## CLNS1A, Methylosome subunit pICln, Sus scrofa [A0A5G2QRJ6]

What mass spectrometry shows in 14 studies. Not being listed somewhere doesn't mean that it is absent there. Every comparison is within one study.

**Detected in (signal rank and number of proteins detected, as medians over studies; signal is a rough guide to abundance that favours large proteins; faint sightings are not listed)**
- cerebral cortex	rank 360 of 4600 (1 study)
- caudate nucleus	rank 580 of 5100 (1 study)
- IPEC-J2 cells	rank 1100 of 2000 (1 study)
- liver	rank 1900 of 5600 (1 study)
- skeletal muscle	rank 1400 of 3000 (1 study)
- fermented sausage (Sus scrofa with Lactococcus lactis)	rank 1100 of 1900 (1 study)
- IPEC-J2 cells (Sus scrofa with Salmonella enterica)	rank 1300 of 2100 (1 study)
- pancreas	rank 2400 of 6500 (2 studies, 1800 to 2900)
- pancreatic ductal organoids	rank 2900 of 8300 (1 study)
- heart	rank 1500 of 2400 (1 study)
- pituitary gland	rank 2700 of 6400 (1 study)
- lung	rank 2700 of 6100 (1 study)
- lung	rank 2300 of 4600 (1 study)
- anterior pituitary cells	rank 4300 of 6400 (1 study)

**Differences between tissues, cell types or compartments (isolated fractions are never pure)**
- jejunum vs proximal colon [gastrointestinal mucus of adult pig]: 1.3x lower (n=3)